C4B63_10g404 – Guanine deaminase in Trypanosoma cruzi

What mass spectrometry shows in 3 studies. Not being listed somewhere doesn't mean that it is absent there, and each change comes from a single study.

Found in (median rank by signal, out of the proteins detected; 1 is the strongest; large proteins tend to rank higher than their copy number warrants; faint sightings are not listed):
cultured cells (Trypanosoma cruzi with Rattus norvegicus); no. 35 of 3100 (1 study)
cultured cells; no. 120 of 3300 (1 study)
trypomastigotes; no. 250 of 2300 (1 study)

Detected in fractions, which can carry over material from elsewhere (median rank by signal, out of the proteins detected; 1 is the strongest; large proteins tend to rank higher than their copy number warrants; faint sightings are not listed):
cultured cells, soluble fraction; no. 280 of 2000 (1 study)

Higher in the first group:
amastigotes vs epimastigotes — Trypanosoma cruzi Sylvio X10 amastigotes purified from infected H9-C2 cardiomyocyte cultures vs Trypanosoma cruzi Sylvio X10 epimastigotes from axenic culture — 9.1-fold (n=4)
cell-derived trypomastigotes vs epimastigotes — Trypanosoma cruzi Sylvio X10 cell culture-derived trypomastigotes from infected H9-C2 cardiomyocyte cultures vs Trypanosoma cruzi Sylvio X10 epimastigotes from axenic culture — 4.7-fold (n=4)